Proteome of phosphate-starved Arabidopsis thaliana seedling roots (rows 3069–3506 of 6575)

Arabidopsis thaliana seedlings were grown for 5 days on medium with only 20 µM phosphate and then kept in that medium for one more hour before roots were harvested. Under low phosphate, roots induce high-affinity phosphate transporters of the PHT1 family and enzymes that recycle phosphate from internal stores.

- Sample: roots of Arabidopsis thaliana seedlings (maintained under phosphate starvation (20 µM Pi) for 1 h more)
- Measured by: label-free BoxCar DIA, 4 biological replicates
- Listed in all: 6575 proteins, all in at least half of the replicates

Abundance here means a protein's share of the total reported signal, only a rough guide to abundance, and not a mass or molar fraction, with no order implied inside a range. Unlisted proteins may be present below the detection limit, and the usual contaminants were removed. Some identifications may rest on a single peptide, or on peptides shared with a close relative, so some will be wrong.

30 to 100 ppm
Gene,Protein id,Protein
AAO,Q8LPL3,L-ascorbate oxidase
ABCB25,Q9LVM1,"ABC transporter B family member 25, mitochondrial"
ABCC3,Q9LK64,ABC transporter C family member 3
ABCG2/ABCG1/ABCG6,Q9ZUT0,ABC transporter G family member 2
ABCI20,Q9LZ98,ABC transporter I family member 20
ADT2,Q9SSE7,"Arogenate dehydratase/prephenate dehydratase 2, chloroplastic"
ALA11,Q9SAF5,Probable phospholipid-transporting ATPase 11
ARL8D,F4IZ82,ADP-ribosylation factor-like protein 8d
At1g09150,AT1G09150,(thale cress) hypothetical protein
AT1G13000.1,AT1G13000.1,"Transmembrane protein, putative (DUF707)"
At1g16790,AT1G16790,At1g16790
At1g19370,AT1G19370,F18O14.9
AT1G24793.1,AT1G24793.1,
At1g27190,O04567,Probable inactive receptor kinase At1g27190
At1g29040,AT1G29040,50S ribosomal protein L34
At1g43190,Q6ICX4,Polypyrimidine tract-binding protein homolog 3
At1g56700,AT1G56700,"Peptidase C15, pyroglutamyl peptidase I-like protein"
At1g59218,AT1G59218,Resistance protein RPP13
At1g64600,AT1G64600,At1g64600
At1g69460,Q8VY92,Transmembrane emp24 domain-containing protein p24delta10
At1g78040,AT1G78040,Pollen Ole e 1 allergen and extensin family protein
At1g80930,AT1G80930,At1g80930/F23A5_23
At2g20410,AT2G20410,Expressed protein
At2g22400,AT2G22400,Uncharacterized protein At2g22400
At2g25950,AT2G25950,PITH domain protein (DUF1000)
At2g31060,AT2G31060,Putative GTP-binding protein
At2g32850,AT2G32850,non-specific serine/threonine protein kinase
At2g33210,Q8L7B5,"Chaperonin CPN60-like 1, mitochondrial"
At2g33630,AT2G33630,3-beta hydroxysteroid dehydrogenase/isomerase domain-containing protein
At2g39790,O22288,"Uncharacterized protein At2g39790, mitochondrial"
At2g45060,AT2G45060,Alanine-tRNA ligase
At3g05280,AT3G05280,Protein YIP
At3g07690,Q9S785,"Glycerol-3-phosphate dehydrogenase [NAD(+)] At3g07690, cytosolic"
AT3G09980.1,AT3G09980.1,
At3g17420,Q9LRP3,Probable receptor-like protein kinase At3g17420
At3g19430,AT3G19430,Late embryogenesis abundant protein-related / LEA protein-like protein
At3g45310,Q8RWQ9,Thiol protease aleurain-like
At3g51890,F4J5M9,Clathrin light chain 3
At3g54130,Q9M391,Ataxin-3 homolog
At3g57990,AT3G57990,Uncharacterized protein
At3g60340,AT3G60340,Palmitoyl-protein thioesterase 1
At3g60910,AT3G60910,S-adenosyl-L-methionine-dependent methyltransferases superfamily protein
At3g62110,AT3G62110,AT3g62110
At4g01700,AT4G01700,Glycoside hydrolase family 19 catalytic domain-containing protein
AT4G02120.1,AT4G02120.1,
At4g03200,AT4G03200,Uncharacterized protein At4g03200
At4g12590,AT4G12590,ER membrane protein complex subunit 3
AT4G15020.1,AT4G15020.1,
AT4G16060.1,AT4G16060.1,
AT4G17140.1,AT4G17140.1,
AT4G29520.1,AT4G29520.1,
At5g05960,AT5G05960,AT5G05960 protein
At5g06830,Q9FG23,CDK5RAP3 protein homolog
At5g07360,AT5G07360,Amidase family protein
At5g07830,Q9FF10,Heparanase-like protein 1
At5g10780,AT5G10780,ER membrane protein complex subunit 4
At5g11640,AT5G11640,Thioredoxin superfamily protein
AT5G16520.1,AT5G16520.1,
At5g19050,AT5G19050,Uncharacterized protein
At5g19860,AT5G19860,Uncharacterized protein
At5g24010,Q9FLW0,Probable receptor-like protein kinase At5g24010
At5g37130,AT5G37130,Uncharacterized protein At5g37130
At5g39590,AT5G39590,(thale cress) hypothetical protein
At5g41330,Q9FN67,BTB/POZ domain-containing protein At5g41330
At5g57230,AT5G57230,Thioredoxin superfamily protein
At5g57330,AT5G57330,glucose-6-phosphate 1-epimerase
At5g58330,Q8H1E2,"Malate dehydrogenase [NADP], chloroplastic"
atpI,P56758,"ATP synthase subunit a, chloroplastic"
BAM1,Q9LIR6,"Beta-amylase 1, chloroplastic"
BAM2,O65258,"Beta-amylase 2, chloroplastic"
BCAT6,Q9LPM9,Branched-chain-amino-acid aminotransferase 6
BHP,Q93Z30,Serine/threonine-protein kinase 12
BOP1,F4IH25,Ribosome biogenesis protein BOP1 homolog
CAD4,P48523,Cinnamyl alcohol dehydrogenase 4
CAD9,P42734,Probable cinnamyl alcohol dehydrogenase 9
CBL3/CBL2,Q8LEM7,Calcineurin B-like protein 3
CBSCBS2,Q9CAR3,SNF1-related protein kinase regulatory subunit gamma-1-like
CDKF-1,O80345,Cyclin-dependent kinase F-1
CDS1,O04928,Phosphatidate cytidylyltransferase 1
CGR3,Q0WPN7,Probable pectin methylesterase CGR3
CID4,Q94AM9,Polyadenylate-binding protein-interacting protein 4
CKA3,O64817,Casein kinase II subunit alpha-3
CKB4/CKB3,O80507,Putative casein kinase II subunit beta-4
CLC2,O04209,Clathrin light chain 2
CLPP5,Q9S834,"ATP-dependent Clp protease proteolytic subunit 5, chloroplastic"
CLPT2,Q8GW78,"ATP-dependent Clp protease ATP-binding subunit CLPT2, chloroplastic"
CM2,Q9S7H4,Chorismate mutase 2
COBL2,Q8L8Q7,COBRA-like protein 2
COG6,Q6NMI3,Conserved oligomeric Golgi complex subunit 6
COG8,Q84K25,Conserved oligomeric Golgi complex subunit 8
CP29B,Q9ZUU4,"RNA-binding protein CP29B, chloroplastic"
CPK32,Q6NLQ6,Calcium-dependent protein kinase 32
CPP1,Q9FN50,"Protein CHAPERONE-LIKE PROTEIN OF POR1, chloroplastic"
CRK11,Q9ZP16,Cysteine-rich receptor-like protein kinase 11
CRRSP38,Q9LRJ9,Cysteine-rich repeat secretory protein 38
CXE20,Q9LVB8,Carboxylesterase 20
CYOP,Q949P2,Probable cytosolic oligopeptidase A
CYP23,Q8LDR3,Peptidyl-prolyl cis-trans isomerase CYP23
CYP63,Q9LY75,Peptidyl-prolyl cis-trans isomerase CYP63
CYS6,Q8H0X6,Cysteine proteinase inhibitor 6
CYTB5-E,Q42342,Cytochrome b5 isoform E
DJA6,Q9SJZ7,"Chaperone protein dnaJ A6, chloroplastic"
EDD1,Q8L785,"Glycine--tRNA ligase, chloroplastic/mitochondrial 2"
EIF2A,Q9FE78,Eukaryotic translation initiation factor 2 subunit alpha
FAD2,P46313,Delta(12)-fatty-acid desaturase
FH8,O04532,Formin-like protein 8
FLK,Q9SR13,Flowering locus K homology domain
FTSH1,Q39102,"ATP-dependent zinc metalloprotease FTSH 1, chloroplastic"
FTSH3,Q84WU8,"ATP-dependent zinc metalloprotease FTSH 3, mitochondrial"
GAE6,Q9LIS3,UDP-glucuronate 4-epimerase 6
GCS2,Q84M89,Alpha-glucosidase 2
GGAT1,Q9LR30,Glutamate--glyoxylate aminotransferase 1
GPP1,F4JTE7,"(DL)-glycerol-3-phosphatase 1, mitochondrial"
GPX3,O22850,"Probable glutathione peroxidase 3, mitochondrial"
GRXS1,Q9SA68,Monothiol glutaredoxin-S1
GSTF11,Q96324,Glutathione S-transferase F11
GSTU28,Q9C8M3,Glutathione S-transferase U28
HDT3,Q9LZR5,Histone deacetylase HDT3
JAL4,Q9LQ31,Jacalin-related lectin 4
KMS1,Q5XF36,Vacuole membrane protein KMS1
KTI1,Q39091,Kunitz trypsin inhibitor 1
LACS3,Q9C7W4,Long chain acyl-CoA synthetase 3
LCB1,Q94IB8,Long chain base biosynthesis protein 1
LECRK17,Q9LSS0,L-type lectin-domain containing receptor kinase I.7
MED12,H3K2Y6,Mediator of RNA polymerase II transcription subunit 12
MIP2,Q9FIN7,MAG2-interacting protein 2
MRN1,Q9FJV8,Marneral synthase
MSBP1,Q9XFM6,Membrane steroid-binding protein 1
MSBP2,Q9M2Z4,Membrane steroid-binding protein 2
NHL10,Q9SJ52,NDR1/HIN1-like protein 10
NOF1,Q8H1E7,Protein NUCLEOLAR FACTOR 1
NPSN13,Q9LRP1,Novel plant SNARE 13
NQR,Q9LK88,NADPH:quinone oxidoreductase
NRP1,Q9CA59,NAP1-related protein 1
NRPB5A,O81098,DNA-directed RNA polymerases II and IV subunit 5A
OFUT14,Q501D6,O-fucosyltransferase 14
OM64,F4KCL7,"Outer envelope protein 64, mitochondrial"
OSCA1.2,Q5XEZ5,Hyperosmolality-gated Ca2+ permeable channel 1.2
PAH1,Q9SF47,Phosphatidate phosphatase PAH1
PER26,O22862,Probable peroxidase 26
PER47,Q9SZB9,Peroxidase 47
PER71,Q43387,Peroxidase 71
PFK4,Q9FKG3,"ATP-dependent 6-phosphofructokinase 4, chloroplastic"
PGLP2,Q8GWU0,Phosphoglycolate phosphatase 2
PLC4,Q944C1,Phosphoinositide phospholipase C 4
PLP4,Q9FIY1,Patatin-like protein 4
PME1,Q43867,Pectinesterase 1
POLD1,Q9LVN7,DNA polymerase delta catalytic subunit
PORC,O48741,"Protochlorophyllide reductase C, chloroplastic"
PRA1B1,Q9LYN0,PRA1 family protein B1
PSAN,P49107,"Photosystem I reaction center subunit N, chloroplastic"
PUB1,Q9LF41,Probable ubiquitin conjugation factor E4
PUB43,Q9SFX2,U-box domain-containing protein 43
QQT2,Q8W586,GPN-loop GTPase QQT2
RABB1B,Q38922,Ras-related protein RABB1b
RGGC,Q9LVT8,RGG repeats nuclear RNA binding protein C
RH37,Q84W89,DEAD-box ATP-dependent RNA helicase 37
RPL19B,Q9LUQ6,Large ribosomal subunit protein eL19z
RPL8C,Q42064,Large ribosomal subunit protein uL2x
RPN1B,Q6XJG8,26S proteasome non-ATPase regulatory subunit 2 homolog B
RPS17C,Q9SQZ1,Small ribosomal subunit protein eS17x
rps7-A,P61841,Small ribosomal subunit protein uS7cz/uS7cy
SAT3,Q39218,"Serine acetyltransferase 3, mitochondrial"
SBP1,O23264,Selenium-binding protein 1
SEC8,Q93YU5,Exocyst complex component SEC8
SH3P2,Q8VWF1,SH3 domain-containing protein 2
SLY1,Q9SL48,SEC1 family transport protein SLY1
SQS1,P53799,Squalene synthase 1
SSL1,F4IJZ6,Protein STRICTOSIDINE SYNTHASE-LIKE 1
SUFE1,Q84W65,"SufE-like protein 1, chloroplastic/mitochondrial"
SYP22,P93654,Syntaxin-22
THO5B,F4K4J0,THO complex subunit 5B
TIC22,Q9SZB2,"Protein TIC 22, chloroplastic"
U2A',P43333,U2 small nuclear ribonucleoprotein A'
UBP14,Q8L6Y1,Ubiquitin carboxyl-terminal hydrolase 14
UGT76C1,Q9FI99,UDP-glycosyltransferase 76C1
UGT76C4,Q9FI98,UDP-glycosyltransferase 76C4
VAMP727,Q9M376,Vesicle-associated membrane protein 727
VIP3,Q9SZQ5,WD repeat-containing protein VIP3
VPS32.1,O82197,Vacuolar protein sorting-associated protein 32 homolog 1
VTE6,Q9SYM0,"Protein VTE6, chloroplastic"
XCP2,Q9LM66,Cysteine protease XCP2
YSL6,Q6R3K6,Probable metal-nicotianamine transporter YSL6

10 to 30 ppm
Gene,Accession,Description
4CLL9,Q84P23,4-coumarate--CoA ligase-like 9
AAE17,F4KBF3,"Probable acyl-activating enzyme 17, peroxisomal"
AAE5,Q9FFE6,"Probable acyl-activating enzyme 5, peroxisomal"
AAO2,Q7G192,Indole-3-acetaldehyde oxidase
AAP1,Q42400,Amino acid permease 1
ABCF3,Q8H0V6,ABC transporter F family member 3
ACR11,Q9FZ47,ACT domain-containing protein ACR11
AHA11,Q9LV11,"ATPase 11, plasma membrane-type"
APC3/APC2,Q9LY28,Calcium-dependent mitochondrial ATP-magnesium/phosphate carrier protein 3
APF1,Q8VYV9,Aspartyl protease family protein 1
APL3,P55231,"Glucose-1-phosphate adenylyltransferase large subunit 3, chloroplastic"
APS2,Q43870,ATP sulfurylase 2
ARI5,Q8L829,Probable E3 ubiquitin-protein ligase ARI5
ASPG2,Q9LHE3,Protein ASPARTIC PROTEASE IN GUARD CELL 2
At1g01800,AT1G01800,NAD(P)-binding Rossmann-fold superfamily protein
At1g06900,F4HNU6,Nardilysin-like
At1g07360,Q9LNV5,Zinc finger CCCH domain-containing protein 4
At1g07830,AT1G07830,Large ribosomal subunit protein uL29m
AT1G15140.1,AT1G15140.1,
AT1G19900.1,AT1G19900.1,
At1g21370,AT1G21370,(thale cress) hypothetical protein
At1g23170,AT1G23170,Uncharacterized protein
At1g29850,AT1G29850,Uncharacterized protein
At1g48090,AT1G48090,Calcium-dependent lipid-binding family protein
At1g49740,AT1G49740,(thale cress) hypothetical protein
At1g51650,Q96253,"ATP synthase subunit epsilon, mitochondrial"
At1g54780,Q9ZVL6,"UPF0603 protein At1g54780, chloroplastic"
At1g56110,AT1G56110,Nucleolar protein 56
At1g56423,AT1G56423,Uncharacterized protein
At1g59620,Q9LQ54,Probable disease resistance protein At1g59620
At1g69340,AT1G69340,(thale cress) hypothetical protein
At1g70190,AT1G70190,F20P5.9 protein
At1g71790,Q9M9G7,F-actin-capping protein subunit beta
At1g73230,Q9CAT7,Nascent polypeptide-associated complex subunit beta
At1g74320,Q8L518,Probable choline kinase 2
At1g76060,AT1G76060,Uncharacterized protein At1g76060
At1g79990,Q9CAA0,Coatomer subunit beta'-1
At2g24420,AT2G24420,AT2G24420 protein
At2g30105,P0C895,LRR repeats and ubiquitin-like domain-containing protein At2g30105
At2g30270,Q8GWL2,Protein LURP-one-related 7
At2g30840,AT2G30840,Fe2OG dioxygenase domain-containing protein
At2g33845,AT2G33845,Expressed protein
At2g39960,P58684,Signal peptidase complex subunit 2
At2g42310,AT2G42310,Uncharacterized protein
At2g42710,AT2G42710,Uncharacterized protein At2g42710
At2g47250,O22899,Probable pre-mRNA-splicing factor ATP-dependent RNA helicase DEAH3
At3g03305,Q0WVZ1,Putative metallophosphoesterase At3g03305
At3g06530,Q9C8Z4,Uncharacterized protein At3g06530
At3g07010,Q9M8Z8,Probable pectate lyase 8
At3g09540,AT3G09540,Pectate lyase
At3g17340,AT3G17340,ARM repeat superfamily protein
At3g17900,AT3G17900,AT3g17900/MEB5_12
At3g19010,AT3G19010,Fe2OG dioxygenase domain-containing protein
At3g19240,AT3G19240,Dem protein
At3g20080,AT3G20080,CYP705A15
At3g26770,AT3G26770,Alcohol dehydrogenase-like protein
At3g32930,AT3G32930,"6,7-dimethyl-8-ribityllumazine synthase"
At3g44555,AT3G44555,Uncharacterized protein
At3g46220,Q9LX73,E3 UFM1-protein ligase 1 homolog
At3g47420,Q9C5L3,Putative glycerol-3-phosphate transporter 1
At3g51270,AT3G51270,Serine/threonine-protein kinase RIO2
At3g53970,Q9M330,Probable proteasome inhibitor
AT4G00800.1,AT4G00800.1,
At4g01210,AT4G01210,Uncharacterized protein AT4g01210
At4g04320,AT4G04320,Malonyl-CoA decarboxylase family protein
At4g10300,AT4G10300,(S)-ureidoglycine aminohydrolase cupin domain-containing protein
At4g11800,AT4G11800,Uncharacterized protein AT4g11800
At4g14100,Q67YC9,Uncharacterized protein At4g14100
At4g16765,AT4G16765,2-oxoglutarate (2OG) and Fe(II)-dependent oxygenase superfamily protein
AT4G22720.1,AT4G22720.1,
At4g24130,AT4G24130,(thale cress) hypothetical protein
At4g26650,AT4G26650,HnRNP-like protein
At4g32130,Q8VY97,ER membrane protein complex subunit 7 homolog
At4g32930,AT4G32930,Uncharacterized protein
At4g40050,AT4G40050,"Signal transducer, putative (DUF3550/UPF0682)"
At5g03370,AT5G03370,acylphosphatase
At5g06110,AT5G06110,Cell division related protein-like
At5g14260,AT5G14260,Uncharacterized protein At5g14260
At5g14680,AT5G14680,Adenine nucleotide alpha hydrolases-like superfamily protein
At5g17000,AT5G17000,2-alkenal reductase [NAD(P)(+)]
At5g18490,AT5G18490,At5g18490
At5g19150,Q94AF2,ATP-dependent (S)-NAD(P)H-hydrate dehydratase
At5g22020,AT5G22020,At5g22020
At5g34940,Q9FZP1,Heparanase-like protein 3
AT5G42660.1,AT5G42660.1,AT5g42660/MJB21_3
AT5G45470.1,AT5G45470.1,
AT5G45480.1,AT5G45480.1,
At5g50680,AT5G50680,Ubiquitin activating enzyme
At5g52840,Q9FLX7,"Probable NADH dehydrogenase [ubiquinone] 1 alpha subcomplex subunit 5, mitochondrial"
At5g58030,AT5G58030,Trafficking protein particle complex subunit
At5g61350,Q9FLJ8,Probable receptor-like protein kinase At5g61350
At5g61990,Q9FIT7,"Pentatricopeptide repeat-containing protein At5g61990, mitochondrial"
At5g65750,AT5G65750,"2-oxoglutarate dehydrogenase, E1 component"
At5g65950,AT5G65950,Uncharacterized protein At5g65950
AT5G66200.1,AT5G66200.1,
ATJ13,Q39079,Chaperone protein dnaJ 13
ATTI6,O22869,Defensin-like protein 197
BASS2,Q1EBV7,"Sodium/pyruvate cotransporter BASS2, chloroplastic"
BGAL5,Q9MAJ7,Beta-galactosidase 5
BGAL9,Q9SCV3,Beta-galactosidase 9
BIP3,Q8H1B3,Heat shock 70 kDa protein BIP3
BTAF1,B5BT18,TATA-binding protein-associated factor BTAF1
CASP3,Q9ZQI2,Casparian strip membrane protein 3
CBR2,P83291,NADH-cytochrome b5 reductase-like protein
CBSDUF1,Q67XQ0,DUF21 domain-containing protein At4g14240
CDKA-1,P24100,Cyclin-dependent kinase A-1
CDKD-2,Q9C9M7,Cyclin-dependent kinase D-2
CFBP1,P25851,"Fructose-1,6-bisphosphatase 1, chloroplastic"
CHLD,Q9SJE1,"Magnesium-chelatase subunit ChlD, chloroplastic"
CHLI1,P16127,"Magnesium-chelatase subunit ChlI-1, chloroplastic"
CHS,P13114,Chalcone synthase
CHY1,Q9LKJ1,3-hydroxyisobutyryl-CoA hydrolase 1
CKA1,Q08467,Casein kinase II subunit alpha-1
CKL13,Q5XF24,Casein kinase 1-like protein 13
CLSC5,Q8RWB7,Probable methyltransferase At1g29790
COX5B-1,Q9LW15,"Cytochrome c oxidase subunit 5b-1, mitochondrial"
CRK27,O49564,Cysteine-rich receptor-like protein kinase 27
CRK29,Q8S9L6,Cysteine-rich receptor-like protein kinase 29
CSD1,P24704,Superoxide dismutase [Cu-Zn] 1
CSN7,Q94JU3,COP9 signalosome complex subunit 7
CTL1,Q9MA41,Chitinase-like protein 1
CYCLASE2,Q94JT5,Cyclase-like protein 2
CYP18-1,Q9LPC7,Peptidyl-prolyl cis-trans isomerase CYP18-1
CYP71B20,Q9LTM3,Cytochrome P450 71B20
CYP79F2,Q9FUY7,Hexahomomethionine N-hydroxylase
D2HGDH,O23240,"D-2-hydroxyglutarate dehydrogenase, mitochondrial"
D6PKL1/D6PK,Q9SUA3,Serine/threonine-protein kinase D6PKL1
DEGP8,Q9LU10,"Protease Do-like 8, chloroplastic"
EFTS,Q5XF75,"Elongation factor Ts, mitochondrial"
EXPA9,Q9LZ99,Expansin-A9
FAX7,O64847,Protein FATTY ACID EXPORT 7
FCLY,P57681,Farnesylcysteine lyase
FIP37,Q9ZSZ8,FKBP12-interacting protein of 37 kDa
FLR1,Q9LH52,Leucine-rich repeat protein FLOR 1
FMOGS-OX2,Q94K43,Flavin-containing monooxygenase FMO GS-OX2
FRO5,Q9FLW2,Ferric reduction oxidase 5
FTB,Q38920,Protein farnesyltransferase subunit beta
FTSH12,Q9SAJ3,"ATP-dependent zinc metalloprotease FTSH 12, chloroplastic"
FTSHI4,F4KF14,"Probable inactive ATP-dependent zinc metalloprotease FTSHI 4, chloroplastic"
FZL,Q1KPV0,"Probable transmembrane GTPase FZO-like, chloroplastic"
GAUT11,Q949Q1,Hexosyltransferase GAUT11
GLO5,O49506,Glycolate oxidase 3
GLYK,Q944I4,"D-glycerate 3-kinase, chloroplastic"
GLYR1,Q9LSV0,Glyoxylate/succinic semialdehyde reductase 1
GN,Q42510,ARF guanine-nucleotide exchange factor GNOM
GNTI,Q9XGM8,"Alpha-1,3-mannosyl-glycoprotein 2-beta-N-acetylglucosaminyltransferase"
GPDHC1,O22216,"Glycerol-3-phosphate dehydrogenase [NAD(+)] GPDHC1, cytosolic"
gpmA2,F4I8M8,"2,3-bisphosphoglycerate-dependent phosphoglycerate mutase 2"
GRF5,P42645,14-3-3-like protein GF14 upsilon
GSTU10,Q9CA57,Glutathione S-transferase U10
GWD3,Q6ZY51,"Phosphoglucan, water dikinase, chloroplastic"
GYRA,Q9CAF6,"DNA gyrase subunit A, chloroplastic/mitochondrial"
HEME2,O22886,"Uroporphyrinogen decarboxylase 2, chloroplastic"
HIR1,Q9FM19,Hypersensitive-induced response protein 1
HIR2,Q9CAR7,Hypersensitive-induced response protein 2
IMPA2,F4JL11,Importin subunit alpha-2
IPUT1,Q8GWB7,Inositol phosphorylceramide glucuronosyltransferase 1
KAS1,P52410,"3-oxoacyl-[acyl-carrier-protein] synthase I, chloroplastic"
LACS7,Q8LKS5,"Long chain acyl-CoA synthetase 7, peroxisomal"
LHCB5,Q9XF89,"Chlorophyll a-b binding protein CP26, chloroplastic"
LIF2,Q9ASP6,Heterogeneous nuclear ribonucleoprotein Q
LSM3B,Q9C6K5,Sm-like protein LSM3B
MAP1B,Q9FV52,"Methionine aminopeptidase 1B, chloroplastic"
MLP43,Q9SSK5,MLP-like protein 43
MSR1,Q9LU40,Protein MANNAN SYNTHESIS-RELATED 1
MSR4,P54150,"Peptide methionine sulfoxide reductase A4, chloroplastic"
MTP1,Q9ZT63,Metal tolerance protein 1
NAA10,Q9FKI4,N-terminal acetyltransferase A complex catalytic subunit NAA10
NAC052,Q9SQY0,NAC domain containing protein 52
NDB1,Q1JPL4,"External alternative NAD(P)H-ubiquinone oxidoreductase B1, mitochondrial"
NIFU5,Q9C8J2,"NifU-like protein 5, mitochondrial"
NRPB3,Q39211,"DNA-directed RNA polymerases II, IV and V subunit 3"
NTMC2T6.1,Q93XX4,C2 domain-containing protein At1g53590
NUA,A4GSN8,Nuclear-pore anchor
NUDT19,Q94A82,"Nudix hydrolase 19, chloroplastic"
OEP64,Q9LVH5,"Outer envelope protein 64, chloroplastic"
ORP3A,Q9LZM1,Oxysterol-binding protein-related protein 3A
ORP3C,Q93Y40,Oxysterol-binding protein-related protein 3C
OSCA1.8,Q9FVQ5,Hyperosmolality-gated Ca2+ permeable channel 1.8
OSCA2.4,F4I248,Hyperosmolality-gated Ca2+ permeable channel 2.4
OVA1,Q9M2T9,"Methionine--tRNA ligase, chloroplastic/mitochondrial"
P4H2,F4JAU3,Prolyl 4-hydroxylase 2
PAO2,Q9SKX5,Polyamine oxidase 2
PCR8,Q9M815,Protein PLANT CADMIUM RESISTANCE 8
PDC3,Q9M039,Pyruvate decarboxylase 3
PER24,Q9ZV04,Peroxidase 24
PER52,Q9FLC0,Peroxidase 52
PER70,Q9FMI7,Peroxidase 70
PEX7,Q9XF57,Peroxisome biogenesis protein 7
PGDH2,O04130,"D-3-phosphoglycerate dehydrogenase 2, chloroplastic"
PHOS34,Q8L4N1,Universal stress protein PHOS34
PHS2,Q9SD76,"Alpha-glucan phosphorylase 2, cytosolic"
PIP1-2,Q06611,Aquaporin PIP1-2
PLP2,O48723,Patatin-like protein 2
PME25,Q94CB1,Probable pectinesterase/pectinesterase inhibitor 25
PRA1B3,Q9FLB6,PRA1 family protein B3
PRA1B4,O80915,PRA1 family protein B4
PRA1F3,Q9LIC6,PRA1 family protein F3
PRA1F4,Q9LIC7,PRA1 family protein F4
RABA2B,Q9LNW1,Ras-related protein RABA2b
RABC2A,O49841,Ras-related protein RABC2a
RAD52-1,Q9FVV7,"DNA repair RAD52-like protein 1, mitochondrial"
RBP45A,Q9FPJ8,Polyadenylate-binding protein RBP45A
RCCR,Q8LDU4,"Red chlorophyll catabolite reductase, chloroplastic"
RFS2,Q94A08,Probable galactinol--sucrose galactosyltransferase 2
RH21,P93008,DEAD-box ATP-dependent RNA helicase 21
RH26,Q9FNM7,DEAD-box ATP-dependent RNA helicase 26
RH28,Q9ZRZ8,DEAD-box ATP-dependent RNA helicase 28
RH7,Q39189,DEAD-box ATP-dependent RNA helicase 7
RH8,Q8RXK6,DEAD-box ATP-dependent RNA helicase 8
RLT1,F4HY56,Homeobox-DDT domain protein RLT1
RPA2A,Q9ZQ19,Replication protein A 32 kDa subunit A
RPL10C,Q93W22,Large ribosomal subunit protein uL16x
RPL13D,Q9FF90,Large ribosomal subunit protein eL13x
RPL18AC,Q9LUD4,Large ribosomal subunit protein eL20x
RPL7A,Q9SAI5,Large ribosomal subunit protein uL30z
RPL9,P25864,Large ribosomal subunit protein bL9c
RPN13,O48726,26S proteasome regulatory subunit RPN13
RPN5B,Q8VWK0,26S proteasome non-ATPase regulatory subunit 12 homolog B
RRA3,Q9LN62,Arabinosyltransferase RRA3
RUS2,Q9SJX7,"Protein root UVB sensitive 2, chloroplastic"
SAE2,Q9SJT1,SUMO-activating enzyme subunit 2
SEC221,Q94AU2,25.3 kDa vesicle transport protein SEC22-1
SEC23E,Q9LUG1,Protein transport protein SEC23 E
SEC5A,Q8S3U9,Exocyst complex component SEC5A
SGT1B,Q9SUT5,Protein SGT1 homolog B
SPK1,Q8SAB7,Guanine nucleotide exchange factor SPIKE 1
SPP2,Q9SJ66,Probable sucrose-phosphatase 2
SS1,Q9FNF2,"Starch synthase 1, chloroplastic/amyloplastic"
STA1,Q9ZT71,Protein STABILIZED1
STKL1,Q8LG05,Transcription factor STKL1
STT3A,Q93ZY3,Dolichyl-diphosphooligosaccharide--protein glycosyltransferase subunit STT3A
SYD,F4IHS2,Chromatin structure-remodeling complex protein SYD
SYP21,Q39233,Syntaxin-21
TBL16,F4K5L5,Protein trichome birefringence-like 16
TFCE,Q8GRL7,Tubulin-folding cofactor E
TH1,Q5M731,"Thiamine biosynthetic bifunctional enzyme TH1, chloroplastic"
TMK4,Q9LK43,Receptor-like kinase TMK4
TMN7,Q9LIC2,Transmembrane 9 superfamily member 7
TUN,Q8L7M0,UDP-glycosyltransferase TURAN
UGE4,Q9C7W7,UDP-glucose 4-epimerase 4
UGT71C4,Q9LML6,Flavonol 3-O-glucosyltransferase UGT71C4
UGT75B1,Q9LR44,UDP-glycosyltransferase 75B1
UGT76E9,Q9LS21,UDP-glycosyltransferase 76E9
UGT88A1,Q9LK73,UDP-glycosyltransferase 88A1
UPF1,Q9FJR0,Regulator of nonsense transcripts 1 homolog
UPL3,Q6WWW4,E3 ubiquitin-protein ligase UPL3
UXS3,Q9FIE8,UDP-glucuronic acid decarboxylase 3
VAD1,F4HVW5,"Protein VASCULAR ASSOCIATED DEATH 1, chloroplastic"
VOZ2,Q9SLB9,Transcription factor VOZ2
VPS33,Q94KJ7,Vacuolar protein-sorting-associated protein 33 homolog
VPS35C,A8R7K9,Vacuolar protein sorting-associated protein 35C
WHY3,Q66GR6,"Single-stranded DNA-binding protein WHY3, chloroplastic"
XI-H,F4JM19,Myosin-14
XPO1B,F4IZR5,Protein EXPORTIN 1B